IPO8, Importin-8 in Homo sapiens (entries 1 to 284 of 569)

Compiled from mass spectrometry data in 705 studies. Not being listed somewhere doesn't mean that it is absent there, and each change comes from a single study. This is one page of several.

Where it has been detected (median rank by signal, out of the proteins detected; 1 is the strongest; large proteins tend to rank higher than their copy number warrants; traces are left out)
- frontal lobe: #110 of 3000 (1 study)
- cardiac organoids: #430 of 6600 (1 study)
- soleus muscle: #410 of 5800 (1 study)
- MKL-1 cells (Homo sapiens with Merkel cell polyomavirus): #600 of 3900 (1 study)
- SNU-C5 cells (Homo sapiens with Escherichia coli): #1000 of 9100 (1 study)
- MelJuSo cells: #980 of 6700 (1 study)
- SNU-C5 cells: #1100 of 8000 (1 study)
- LNCaP AI cells: #1000 of 6700 (1 study)
- epithelial cells: #740 of 2900 (1 study)
- WaGa cells (Homo sapiens with Merkel cell polyomavirus): #1000 of 4200 (1 study)
- N/TERT keratinocytes: #1100 of 4700 (1 study)
- cervical squamous cell carcinoma cells: #1300 of 6300 (1 study)
- SaOS-2 cells: #1500 of 7000 (1 study)
- glioma stem cells: #1600 of 7000 (3 studies, 1300 to 1800)
- Ewing sarcoma xenograft tumors (Homo sapiens with Mus musculus): #1400 of 5600 (1 study)
- NALM-6 cells: #1700 of 8100 (1 study)
- MDA-MB-231-LM2 cells: #1400 of 5600 (1 study)
- 2-cell embryo: #1500 of 6100 (1 study)
- NCI-H838 cells: #1100 of 3100 (1 study)
- PSN1 cells: #1800 of 8900 (1 study)
- HEK293A cells: #1300 of 4400 (1 study)
- PL-21 cells: #1500 of 5700 (1 study)
- H441 cells: #1800 of 7700 (2 studies, 1300 to 2400)
- BJ fibroblasts: #1100 of 2500 (1 study)
- QBI-293 cells: #1800 of 7000 (1 study)
- HEK293T cells (Homo sapiens with Severe acute respiratory syndrome coronavirus 2): #1600 of 5200 (1 study)
- melanoma: #1900 of 7400 (2 studies, 1500 to 2200)
- lentoid bodies: #2100 of 8700 (1 study)
- NT2-D1 cells: #1600 of 4800 (1 study)
- T-REx-293 cells: #1900 of 7100 (2 studies, 1600 to 2300)
- prostate cancer cells: #2300 of 9600 (1 study)
- LS1034 cells: #2000 of 7900 (1 study)
- OVCAR-3 cells: #2200 of 8700 (2 studies, 1900 to 2400)
- UM-UC-3 cells: #1500 of 4100 (2 studies, 1200 to 1800)
- prostate tumor orthograft (Homo sapiens with Mus musculus): #1300 of 3000 (1 study)
- lung microvascular endothelial cells: #1600 of 4600 (1 study)
- 1BR3-hTERT cells: #2000 of 7400 (1 study)
- high-grade glioma: #1600 of 4600 (1 study)
- osteosarcoma cells: #2000 of 7100 (1 study)
- RKO cells: #1800 of 5200 (9 studies, middle half 1500 to 2000)
- cultured cancer cells: #2300 of 8300 (1 study)
- TIG-3 cells: #2000 of 6700 (1 study)
- A1847 cells: #1700 of 4400 (1 study)
- SUIT-2.028 cells: #1000 of 1700 (1 study)
- HEK293T cells: #1800 of 5500 (42 studies, middle half 1300 to 2300)
- NIH:OVCAR-3 cells: #1800 of 4900 (1 study)
- NCI-H1568 cells: #2200 of 7200 (1 study)
- HEK293 cells: #2000 of 6200 (42 studies, middle half 1600 to 2700)
- PeTa cells: #1600 of 3700 (1 study)
- VCaP cells: #2200 of 7100 (1 study)
- EGI-1 cells: #2000 of 5800 (1 study)
- naive T cells: #1900 of 5400 (1 study)
- ML-2 cells: #2000 of 5800 (1 study)
- Ewing sarcoma cells: #2200 of 7300 (1 study)
- LNCaP cells: #2100 of 6100 (6 studies, 1400 to 3200)
- U2OS cells: #2000 of 5900 (16 studies, middle half 1400 to 3200)
- 22Rv1 cells: #2000 of 6000 (5 studies, 1500 to 2700)
- OV81.2 cells: #2300 of 7200 (1 study)
- T24 cells: #2400 of 7700 (2 studies, 1600 to 3100)
- memory T cells: #2000 of 5500 (1 study)
- SK-OV-3 cells: #1900 of 4900 (2 studies, 1800 to 2000)
- lymphoma cell lines: #2600 of 9100 (1 study)
- Burkitt lymphoma tumor: #1900 of 4900 (1 study)
- dermal microvascular endothelial cells: #2200 of 6700 (2 studies, 1900 to 2500)
- 1321N1 cells: #2800 of 11000 (1 study)
- Jurkat cells: #2200 of 6500 (13 studies, middle half 2000 to 3100)
- LS180 cells: #2800 of 11000 (1 study)
- SCaBER cells: #2000 of 5400 (1 study)
- Flp-In 293 cells: #2400 of 7700 (1 study)
- induced pluripotent stem cells: #2400 of 7800 (13 studies, middle half 2100 to 3400)
- RS4;11 cells: #2100 of 5800 (1 study)
- MNT-1 cells: #2100 of 5800 (2 studies, 1000 to 3200)
- H4 neuroglioma cells: #1600 of 3500 (1 study)
- K562 cells: #2200 of 6000 (22 studies, middle half 2000 to 2600)
- low-grade serous ovarian cancer cells: #1600 of 3400 (1 study)
- HFF-1 cells (Homo sapiens with Human betaherpesvirus 5): #2000 of 5100 (1 study)
- BE(2)-C cells: #2100 of 5400 (2 studies, 940 to 3300)
- U-87 MG cells: #2500 of 7900 (2 studies, 2300 to 2800)
- hESC-derived organoids: #2400 of 7200 (1 study)
- T47D cells: #2200 of 5700 (4 studies, 1400 to 4300)
- Patu-T cells: #1500 of 2800 (1 study)
- GAMG cells: #2400 of 7000 (2 studies, 2000 to 2800)
- LM3 cells: #2100 of 5300 (1 study)
- D283 Med cells: #2900 of 9600 (1 study)
- urothelial tumor cells: #1800 of 3700 (1 study)
- HEK293 Flp-In cells: #2700 of 8400 (1 study)
- HCT-15 cells: #2200 of 5400 (1 study)
- diffuse intrinsic pontine glioma cells: #1500 of 2600 (1 study)
- EA.hy926 cells: #2700 of 7900 (2 studies, 2600 to 2800)
- MEL202 R625G-DEG cells: #2700 of 7900 (1 study)
- Ramos cells: #2500 of 6600 (3 studies, 2200 to 2900)
- glioblastoma stem cells: #1800 of 3400 (1 study)
- RPE1 cells: #2000 of 4600 (3 studies, 1600 to 3100)
- bone marrow mesenchymal progenitor cells: #1800 of 3500 (1 study)
- U937 cells: #2300 of 5800 (5 studies, 1600 to 3900)
- H1688 cells: #1400 of 2200 (1 study)
- SK-N-BE(2) cells: #2500 of 6600 (2 studies, 2400 to 2600)
- BJ-5ta cells: #2500 of 6400 (1 study)
- SKOV3-IP1 cells: #2400 of 6300 (1 study)
- glioblastoma tumor: #1700 of 3100 (1 study)
- DAOY cells: #2400 of 5900 (2 studies, 2100 to 2700)
- bronchoalveolar lavage fluid: #2100 of 4600 (1 study)
- Expi293F cells: #1800 of 3400 (1 study)
- HPNE cells: #2200 of 4900 (1 study)
- iPSC-derived neurons: #2700 of 7500 (4 studies, 1400 to 3900)
- HMC3 cells: #2800 of 8100 (2 studies, 750 to 4900)
- neural stem cells: #2900 of 8400 (2 studies, 2600 to 3100)
- blastocyst: #2400 of 5800 (1 study)
- LS174T cells: #2200 of 4700 (2 studies, 1900 to 2500)
- hTERT RPE-1 cells: #2700 of 7100 (3 studies, 1500 to 2800)
- OCI-Ly1 cells: #2800 of 7900 (1 study)
- blood platelets: #2000 of 4100 (1 study)
- LM2 cells: #2700 of 7400 (1 study)
- GP2d cells: #2500 of 6200 (1 study)
- trophectoderm-like cells: #3000 of 8600 (1 study)
- bladder cancer cell lines: #2200 of 4900 (1 study)
- Ishikawa cells: #2400 of 5400 (2 studies, 2000 to 2700)
- SEM cells: #2900 of 8100 (1 study)
- bone marrow mesenchymal stem cells: #2400 of 5500 (2 studies, 1800 to 3000)
- HT-29 cells: #3100 of 9100 (3 studies, 2200 to 3400)
- PC-3 cells: #2600 of 6600 (8 studies, middle half 2300 to 3500)
- MRC-5 cells: #2200 of 4700 (2 studies, 1400 to 3100)
- JeKo-1 cells: #2400 of 5500 (1 study)
- T-ALL cells: #2800 of 7500 (1 study)
- CD8+ CAR-T cells: #2600 of 6400 (1 study)
- HL-60 cells: #2500 of 5700 (3 studies, 2300 to 2500)
- K029A cells: #2600 of 6600 (1 study)
- embryonic stem cells: #2800 of 7200 (5 studies, 2700 to 5000)
- SH-SY5Y cells: #2800 of 7500 (13 studies, middle half 2200 to 3100)
- UT-7 cells: #2500 of 5900 (1 study)
- HCT116 cells: #2600 of 6500 (20 studies, middle half 2200 to 3300)
- 293T cells (Homo sapiens with Severe acute respiratory syndrome coronavirus 2): #2900 of 7600 (1 study)
- WM239A cells: #2800 of 7200 (1 study)
- MOLM-13 cells: #2500 of 5800 (3 studies, 2400 to 3100)
- JHOC-5 cells: #2700 of 6900 (2 studies, 2000 to 3400)
- A375 cells: #2600 of 6000 (12 studies, middle half 2200 to 3000)
- synovial fibroblasts: #2600 of 6000 (1 study)
- EBC-1 cells: #2800 of 7100 (1 study)
- dermal fibroblasts: #2900 of 7500 (2 studies, 2300 to 3400)
- BeWo b30 cells: #1900 of 3300 (1 study)
- OECM-1 cells: #2700 of 6700 (1 study)
- iPS cells: #2200 of 4300 (3 studies, 1700 to 2900)
- 293T cells: #2900 of 7600 (1 study)
- colon organoids: #1900 of 3300 (1 study)
- PLB-985 cells: #2600 of 5900 (1 study)
- SU.86.86 cells: #3000 of 7900 (1 study)
- low-density neutrophils: #1900 of 3200 (1 study)
- ES-2 cells: #2300 of 4800 (1 study)
- H1299 cells: #2800 of 7300 (3 studies, 1300 to 3400)
- neural progenitor cells: #2800 of 7300 (3 studies, 2800 to 3100)
- HAP1 cells: #2800 of 7100 (11 studies, middle half 1800 to 3300)
- A549 cells (Homo sapiens with Influenza A virus): #3100 of 8600 (3 studies, 2800 to 4100)
- A549 cells (Homo sapiens with Influenza B virus): #2400 of 5300 (1 study)
- SK-N-BE(2) cells (Homo sapiens with Human alphaherpesvirus 3): #2500 of 5600 (1 study)
- pancreatic stellate cells: #2200 of 4200 (1 study)
- MM.1S cells: #2700 of 6400 (6 studies, 2000 to 4300)
- GSC456 glioblastoma stem cells: #2800 of 7000 (1 study)
- HFF-1 cells: #2900 of 7200 (2 studies, 2100 to 3600)
- TEX cells: #2800 of 6800 (1 study)
- NCI-H660 cells: #3300 of 9500 (1 study)
- HaCaT cells: #3100 of 8400 (3 studies, 2500 to 3300)
- SUM159PT cells: #2500 of 5600 (4 studies, 2100 to 3800)
- naive pluripotent stem cells: #2200 of 4300 (1 study)
- stem cell-derived islets: #2300 of 4700 (1 study)
- SNU-423 cells: #2800 of 6600 (1 study)
- MFM223 and MDA-MB-231 cells: #2900 of 6900 (1 study)
- MOLT-4 cells: #2600 of 5600 (2 studies, 2400 to 2700)
- COR-L24 cells: #3200 of 8500 (1 study)
- fibroblasts (Homo sapiens with Murine respirovirus): #3000 of 7300 (1 study)
- AC16 cells: #2800 of 6500 (2 studies)
- bone marrow mesenchymal stromal cells: #2700 of 5800 (1 study)
- Caco-2 cells: #2700 of 5700 (4 studies, 2200 to 2900)
- KGN cells: #2300 of 4200 (2 studies, 1500 to 3100)
- Caco-2 cells (Homo sapiens with Severe acute respiratory syndrome coronavirus 2): #2600 of 5200 (3 studies, 2300 to 2800)
- SK-MEL-28 cells: #3700 of 11000 (1 study)
- MIA PaCa-2 cells: #2800 of 6100 (7 studies, 2200 to 3600)
- glioblastoma cells: #2900 of 6800 (4 studies, 2500 to 3100)
- patient-derived glioblastoma cells: #2300 of 4100 (1 study)
- MM6 cells: #2700 of 5900 (1 study)
- Hs 578T cells: #2600 of 5500 (1 study)
- cancer-associated fibroblasts: #2900 of 6700 (2 studies, 2700 to 3200)
- umbilical vein endothelial cells: #2700 of 5900 (3 studies, 950 to 3900)
- iPSC-derived astrocytes (Homo sapiens with JC polyomavirus): #3100 of 7600 (1 study)
- osteoblasts: #3000 of 7100 (1 study)
- DLD-1 cells: #2400 of 4600 (7 studies, 1400 to 2600)
- NB4 cells: #2800 of 6000 (1 study)
- H1792 cells: #1900 of 2900 (1 study)
- RCC4 cells: #2900 of 6300 (1 study)
- KM12L4a cells: #2700 of 5600 (1 study)
- U251 cells: #3000 of 6600 (2 studies, 2900 to 3100)
- giant cell tumor of bone cells: #3000 of 7000 (1 study)
- MDA-MB-231 cells: #2700 of 5700 (20 studies, middle half 2100 to 3300)
- PNT1A cells: #2700 of 5300 (1 study)
- HT-1080 cells: #2900 of 6200 (4 studies, 2400 to 3200)
- Tig120 fibroblasts: #2200 of 3500 (1 study)
- coronary artery smooth muscle cells: #2300 of 3800 (1 study)
- MV4-11 cells: #3100 of 7000 (4 studies, 2900 to 4400)
- Kasumi-1 cells: #2500 of 4500 (3 studies, 2100 to 2600)
- fibroblasts: #3100 of 7000 (4 studies, 3000 to 4400)
- differentiated neural progenitor cells: #2800 of 5900 (1 study)
- A375R cells: #2800 of 5600 (1 study)
- IGROV1 cells: #2700 of 5200 (1 study)
- SW480 cells: #3300 of 7900 (5 studies, 3000 to 4100)
- OCI-AML5 cells: #2800 of 5900 (1 study)
- RC-K8 cells: #3300 of 7800 (1 study)
- A673 cells: #2800 of 5900 (2 studies, 2400 to 3300)
- HaCaT cells (Homo sapiens with Human alphaherpesvirus 1): #3000 of 6600 (1 study)
- BLM cells: #3300 of 7700 (1 study)
- SW1990 cells: #3100 of 7000 (1 study)
- OCI-AML3 cells: #2600 of 5100 (2 studies, 2300 to 3000)
- kidney tubular epithelial cells: #3600 of 9200 (1 study)
- BT-549 cells: #3100 of 7000 (3 studies, 3100 to 4400)
- A2780 cells: #3200 of 7300 (3 studies, 3100 to 3500)
- aortic endothelial cells: #3500 of 8600 (1 study)
- H460 cells: #3000 of 6500 (1 study)
- iPSC-derived podocytes: #2200 of 3400 (1 study)
- liver sinusoidal endothelial cells: #3100 of 6800 (1 study)
- BT-474 cells: #3000 of 6100 (3 studies, 2200 to 3000)
- keratinocytes: #2500 of 4200 (1 study)
- iPSC-derived astrocytes: #3100 of 6800 (2 studies, 2600 to 3700)
- THP-1 cells: #2900 of 5900 (10 studies, middle half 1900 to 3300)
- A549-ACE2 cells (Homo sapiens with Severe acute respiratory syndrome-related coronavirus): #2900 of 5700 (1 study)
- OCI-AML2 cells: #2800 of 5200 (2 studies, 2500 to 3000)
- ovarian clear cell carcinoma cells: #3000 of 6100 (1 study)
- A549-ACE2 cells: #2900 of 5700 (3 studies, 2000 to 3900)
- MCF-7 cells: #3100 of 6600 (17 studies, middle half 2600 to 4200)
- SIG-M5 cells: #2900 of 5800 (1 study)
- mesenchymal stem cells: #3200 of 6900 (2 studies, 2200 to 4200)
- Hep3B2.1-7 cells: #3100 of 6600 (1 study)
- adipose-derived stem cells: #2100 of 3100 (1 study)
- QH cells: #2300 of 3500 (1 study)
- brain endothelial cells: #3600 of 8500 (1 study)
- HPB-ALL cells: #2200 of 3200 (1 study)
- Capan-2 cells: #2700 of 4900 (1 study)
- Mono-Mac-6 cells: #3000 of 6000 (1 study)
- HFFF-TERT fibroblasts (Homo sapiens with Vaccinia virus): #3200 of 6900 (2 studies, 3100 to 3400)
- telencephalic organoids: #3000 of 5900 (1 study)
- Calu-3 cells: #3400 of 7400 (2 studies, 3100 to 3700)
- kidney endothelial cells: #3600 of 8500 (1 study)
- A549 cells: #3300 of 7300 (17 studies, middle half 2800 to 4000)
- skin-derived mast cells: #2500 of 4100 (1 study)
- Calu-3 cells (Homo sapiens with Severe acute respiratory syndrome coronavirus 2): #3400 of 7400 (3 studies, 3000 to 3500)
- EOL-1 cells: #3000 of 5900 (1 study)
- ME-1 cells: #3000 of 5800 (1 study)
- organotypic epidermis: #3200 of 6700 (1 study)
- iPSC-derived microglia: #3200 of 6700 (2 studies)
- HFFF-TERT fibroblasts: #3300 of 6900 (2 studies, 3100 to 3400)
- KBM-7 cells: #3400 of 7500 (1 study)
- HPAC cells: #3100 of 6100 (1 study)
- iPSC-derived cardiac cells: #3300 of 6800 (1 study)
- bone marrow stromal stem cells: #2400 of 3700 (1 study)
- temporal lobe: #2400 of 3800 (1 study)
- skin fibroblasts: #2600 of 4400 (5 studies, 2200 to 3200)
- ARPE-19 cells: #3600 of 8300 (1 study)
- germinal vesicle oocytes: #3100 of 6000 (1 study)
- NCI-H1650 cells: #2300 of 3300 (1 study)
- gastric cancer cell lines: #3400 of 7500 (1 study)
- SD-1 cells: #3000 of 5700 (1 study)
- T cells: #2500 of 4000 (3 studies, 2200 to 2600)
- MRC-5 cells (Homo sapiens with Simian adenovirus Y25 with Severe acute respiratory syndrome coronavirus 2): #3100 of 5900 (1 study)
- SW620 cells: #3200 of 6700 (4 studies, 2000 to 4300)
- urothelial tumoroids: #2500 of 3800 (1 study)
- iPSC-derived cardiomyocyte differentiation culture: #2600 of 4400 (1 study)
- KYSE-270 cells: #3600 of 8300 (1 study)
- Huh7 cells (Homo sapiens with Severe acute respiratory syndrome coronavirus 2): #3500 of 7600 (1 study)
- BT40 cells: #2700 of 4600 (1 study)
- cultured adipocytes: #3100 of 6000 (1 study)
- SET-2 cells: #3100 of 5900 (1 study)
- testis: #3000 of 5700 (1 study)
- monocyte-derived macrophages: #3100 of 5800 (2 studies, 3000 to 3100)
- H9 embryonic stem cells: #2700 of 4600 (1 study)
- dermal lymphatic endothelial cells: #2800 of 4600 (1 study)
- cultured breast cell line: #3400 of 6900 (1 study)
- head and neck squamous cell carcinoma tumor: #3900 of 9200 (1 study)
- pancreatic cancer cells: #3400 of 7000 (2 studies, 2900 to 3900)
- Panc-1 cells: #3300 of 6600 (5 studies, 2600 to 4400)
- colorectal cancer organoids: #3200 of 6300 (2 studies, 3100 to 3400)
- HUVEC: #3500 of 7500 (4 studies, 3100 to 4600)
- LX-2 cells: #3500 of 7300 (2 studies, 3300 to 3700)
- A549-ACE2 cells (Homo sapiens with Severe acute respiratory syndrome coronavirus 2): #3100 of 5700 (3 studies, 2200 to 3900)
- Flp-In T-REx 293 cells: #3800 of 8300 (1 study)
- OVSAHO cells: #2900 of 5000 (1 study)
- 143B cells: #2800 of 4500 (1 study)
- Panc 10.05 cells: #3100 of 5500 (1 study)